== Negative-mode metabolites in human blood plasma from euploid children and adults ==

Plasma from people without Down syndrome, aged from infancy to old age, was extracted with cold methanol, acetonitrile and water and analysed by reversed-phase liquid chromatography with high-resolution mass spectrometry in negative ion mode. These individuals served as chromosomally typical (euploid) controls in a study of how trisomy 21 alters circulating metabolites. Negative mode favours acidic molecules such as free fatty acids, and signal strength differs between compounds, so ranks do not translate directly into concentrations.

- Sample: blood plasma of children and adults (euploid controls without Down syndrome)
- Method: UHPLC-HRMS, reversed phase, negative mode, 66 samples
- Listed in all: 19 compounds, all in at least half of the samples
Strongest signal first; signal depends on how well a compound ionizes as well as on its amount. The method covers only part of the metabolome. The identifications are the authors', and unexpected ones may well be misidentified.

- Linoleic acid
- FA 18:1
- FA 16:1
- FA 18:3
- Arachidonic acid
- Docosahexaenoic acid
- Stearic acid
- Dihomo-gamma-linolenic acid
- Docosapentaenoic acid
- Adrenic acid
- FA 14:1
- EPA
- Octanoic acid
- Cystathionine
- 11,12-DiHETrE
- Heptanoic acid
- Thymidine
- Tetrahydrofolic acid
- dTMP

Non-esterified fatty acids lead the list, with linoleic acid, monounsaturated C18 and C16 species and arachidonic acid near the top; because signal strength differs between compounds, this order need not match the plasma free fatty acid pool, in which oleic and palmitic acids usually dominate. Polyunsaturated omega-3 acids such as docosahexaenoic and eicosapentaenoic acid follow at lower levels. Blood was drawn into either EDTA or heparin tubes, which can affect some measurements.